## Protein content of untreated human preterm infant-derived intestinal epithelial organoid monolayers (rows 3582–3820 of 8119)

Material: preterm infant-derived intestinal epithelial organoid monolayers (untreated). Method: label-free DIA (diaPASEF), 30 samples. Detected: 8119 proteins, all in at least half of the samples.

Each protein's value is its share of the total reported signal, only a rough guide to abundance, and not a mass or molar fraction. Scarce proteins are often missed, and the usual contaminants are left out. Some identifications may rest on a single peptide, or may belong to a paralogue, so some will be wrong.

rank	symbol	abundance (ppm)	found in
3582	MISP3	30	30/30
3583	WARS2	30	30/30
3584	LMAN2L	30	30/30
3585	UBE2D1/UBE2D4	30	30/30
3586	RBM22	30	30/30
3587	PDPK1	29	30/30
3588	TOMM22	29	30/30
3589	ALG13	29	30/30
3590	MFSD9	29	30/30
3591	CCDC22	29	30/30
3592	MICAL1	29	30/30
3593	NDUFA3	29	30/30
3594	TBC1D22A	29	30/30
3595	DHODH	29	30/30
3596	ICMT	29	30/30
3597	NOL6	29	30/30
3598	PPP4R3B	29	30/30
3599	RETREG2	29	30/30
3600	ANGPTL4	29	30/30
3601	MFSD6	29	30/30
3602	DDX10	29	30/30
3603	ITPA	29	30/30
3604	TMEM254	29	30/30
3605	CLDND1	29	30/30
3606	RAB11FIP1	29	30/30
3607	GIGYF2	29	30/30
3608	GUF1	29	30/30
3609	GSTM2	29	30/30
3610	PPOX	29	30/30
3611	TMEM177	29	30/30
3612	RRP9	29	30/30
3613	UNC93B1	29	30/30
3614	FKBP15	29	30/30
3615	MSRA	29	30/30
3616	RABGAP1L	29	30/30
3617	ASNS	29	30/30
3618	TMEM63B	29	30/30
3619	ZRANB2	29	30/30
3620	ATP11B	29	30/30
3621	CTTNBP2NL	29	30/30
3622	FITM2	29	30/30
3623	NFS1	29	30/30
3624	SFXN2	29	30/30
3625	PDP2	29	30/30
3626	GNL1	29	30/30
3627	ABCF3	29	30/30
3628	WAC	29	30/30
3629	C2CD5	29	30/30
3630	PCID2	29	30/30
3631	DIS3	29	30/30
3632	FBXO21	29	30/30
3633	GCC2	29	30/30
3634	SARAF	29	30/30
3635	SLC1A1	29	30/30
3636	TIMM22	29	30/30
3637	MRPS17	29	30/30
3638	TRMT112	29	30/30
3639	AURKAIP1	29	30/30
3640	TP53BP1	29	30/30
3641	STX3	29	30/30
3642	NHLRC3	29	30/30
3643	COL4A1	29	30/30
3644	BCL2L1	29	30/30
3645	NF1	29	30/30
3646	DNAJC8	29	30/30
3647	GMPS	29	30/30
3648	CASP8	29	30/30
3649	SNTB2	29	30/30
3650	NBEAL1	29	30/30
3651	SLC35A2	29	30/30
3652	PRP4K	29	30/30
3653	FAM83E	29	30/30
3654	NAA10	29	30/30
3655	STAMBP	29	30/30
3656	KLK6	29	30/30
3657	LYPLAL1	29	30/30
3658	RNF181	29	30/30
3659	MIOS	29	30/30
3660	ATP2A3	28	30/30
3661	SLC33A1	28	30/30
3662	DIP2B	28	30/30
3663	RAB32	28	30/30
3664	MTRES1	28	30/30
3665	IFNGR1	28	30/30
3666	STAM2	28	30/30
3667	SCRN1	28	30/30
3668	SNX27	28	30/30
3669	UBFD1	28	30/30
3670	RBM26	28	30/30
3671	SQSTM1	28	30/30
3672	PRKAB2	28	30/30
3673	LCMT1	28	30/30
3674	JAK1	28	30/30
3675	SLC37A1	28	30/30
3676	MAST2	28	30/30
3677	CNOT8	28	29/30
3678	ELF3	28	30/30
3679	NUDT16	28	30/30
3680	WDR5	28	30/30
3681	PLPP2	28	30/30
3682	CNBP	28	30/30
3683	MYEF2	28	30/30
3684	ZMIZ1	28	30/30
3685	CYP4F12	28	30/30
3686	PRRC2A	28	30/30
3687	KDM3B	28	30/30
3688	SOWAHA	28	30/30
3689	ISCU	28	30/30
3690	GORASP1	28	30/30
3691	GOPC	28	30/30
3692	MAFF	28	30/30
3693	MBD2	28	30/30
3694	TRABD	28	30/30
3695	SH3D21	28	30/30
3696	PARVA	28	30/30
3697	INPP5K	28	30/30
3698	RPRD2	28	30/30
3699	DNAJC19	28	30/30
3700	ARHGEF5	28	30/30
3701	PLSCR1	28	30/30
3702	PPP2R1B	28	30/30
3703	MSH2	28	30/30
3704	DENND10	28	30/30
3705	ITM2B	28	30/30
3706	VPS13A	28	30/30
3707	WASHC2A	28	30/30
3708	ATG3	28	30/30
3709	METTL9	28	30/30
3710	ENAH	28	30/30
3711	TMPRSS2	28	30/30
3712	CREB1	28	30/30
3713	LARS2	28	30/30
3714	CASP10	28	30/30
3715	MAPK14	28	30/30
3716	GBP3	28	30/30
3717	SFXN5	28	30/30
3718	RPRD1A	28	30/30
3719	NUDT2	28	30/30
3720	MLYCD	28	30/30
3721	DIPK2A	28	30/30
3722	ABCB11	28	30/30
3723	CEP192	28	30/30
3724	RBM42	28	30/30
3725	ICOSLG	28	30/30
3726	RCOR1	28	30/30
3727	EIF1AY	28	30/30
3728	TBP	28	30/30
3729	THOC1	28	30/30
3730	KDELR2	28	30/30
3731	PQBP1	27	30/30
3732	RELL1	27	30/30
3733	BCL9L	27	30/30
3734	UBA5	27	30/30
3735	ABO	27	30/30
3736	MON2	27	30/30
3737	ZC3H14	27	30/30
3738	STX18	27	30/30
3739	GALNT5	27	30/30
3740	FAM8A1	27	30/30
3741	ATG16L1	27	30/30
3742	FBXO22	27	30/30
3743	CALB2	27	30/30
3744	CSNK2A2	27	30/30
3745	B3GAT3	27	30/30
3746	DERL2	27	30/30
3747	DHRS9	27	30/30
3748	DNASE2	27	30/30
3749	NUDCD2	27	30/30
3750	NDRG3	27	30/30
3751	DPY19L1	27	30/30
3752	PGGT1B	27	30/30
3753	PRCC	27	30/30
3754	RSRC2	27	30/30
3755	NDUFAB1	27	30/30
3756	MT-ND4	27	30/30
3757	WDR18	27	30/30
3758	COG2	27	30/30
3759	GRAMD4	27	30/30
3760	PRKAB1	27	30/30
3761	PTPN9	27	30/30
3762	PDXP	27	30/30
3763	FAM133B/FAM133A	27	25/30
3764	COPS7B	27	30/30
3765	MME	27	30/30
3766	USE1	27	30/30
3767	PALS1	27	30/30
3768	HACL1	27	30/30
3769	SLC40A1	27	30/30
3770	PHKB	27	30/30
3771	GET4	27	30/30
3772	SLC44A3	27	30/30
3773	CLCN5	27	28/30
3774	DNTTIP2	27	30/30
3775	TFCP2	27	30/30
3776	PPP1R10	27	30/30
3777	GGT7	27	30/30
3778	SLC20A2	27	30/30
3779	APOBEC3C	27	30/30
3780	SMAP2	27	30/30
3781	ARHGEF10L	27	30/30
3782	NPC1L1	27	30/30
3783	LPCAT1	26	30/30
3784	BET1	26	30/30
3785	NR2C2	26	30/30
3786	BTN2A1	26	30/30
3787	SLC35D1	26	30/30
3788	COG8	26	30/30
3789	ATL1	26	30/30
3790	DDI2	26	30/30
3791	SELENON	26	30/30
3792	UGT2A1/UGT2A2	26	16/30
3793	NLRP6	26	30/30
3794	HSPA2	26	30/30
3795	NUP37	26	30/30
3796	NSUN4	26	30/30
3797	CUL4A	26	30/30
3798	SLC12A4	26	30/30
3799	SBF2	26	30/30
3800	PANK4	26	30/30
3801	FRMD8	26	30/30
3802	UBR5	26	30/30
3803	DAPK1	26	30/30
3804	HTATSF1	26	30/30
3805	NAA50	26	30/30
3806	CCNK	26	30/30
3807	GTF2F1	26	30/30
3808	RAB24	26	30/30
3809	PIGU	26	30/30
3810	LIG3	26	30/30
3811	DPCD	26	30/30
3812	CWF19L1	26	30/30
3813	MTHFD2	26	30/30
3814	PTPRJ	26	30/30
3815	FN3KRP	26	30/30
3816	PTPN23	26	30/30
3817	BRCC3	26	30/30
3818	RAB2B	26	30/30
3819	SEC11C	26	30/30
3820	LSM3	26	30/30